CELE_M106.3 (Prostaglandin reductase 2), Caenorhabditis elegans

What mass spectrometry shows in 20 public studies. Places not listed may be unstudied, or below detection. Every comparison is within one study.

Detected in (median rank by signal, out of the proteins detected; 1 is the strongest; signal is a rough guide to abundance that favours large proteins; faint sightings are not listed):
* whole body; #1400 of 4900 (6 studies, 600 to 2700)
* young adult; #1600 of 5400 (1 study)
* whole organism; #1700 of 4100 (6 studies, 1400 to 2800)
* whole animal; #1900 of 4700 (4 studies, 780 to 2900)
* dauer larva; #1800 of 3100 (1 study)
* larva; #1900 of 3300 (1 study)

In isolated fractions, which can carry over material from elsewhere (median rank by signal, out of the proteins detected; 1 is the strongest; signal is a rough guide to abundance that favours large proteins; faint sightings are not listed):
* whole-animal lysate, soluble fraction; #1100 of 4000 (1 study)

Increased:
* adult day 5 vs adult day 1 [single whole adult Caenorhabditis elegans worms]: 1.9× (n=11)
* added Hsp17 vs no added chaperone [soluble fraction of lysate from non-synchronized hsp-17 deletion Caenorhabditis elegans heated at 37 °C]: 1.5× (n=4)
* added Sip1 vs no added chaperone [insoluble fraction of lysate from non-synchronized hsp-17 deletion Caenorhabditis elegans heated at 37 °C]: 3.2× (n=4)

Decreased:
* adult day 10 vs adult day 5 [single whole adult Caenorhabditis elegans worms]: 1.6× (n=10)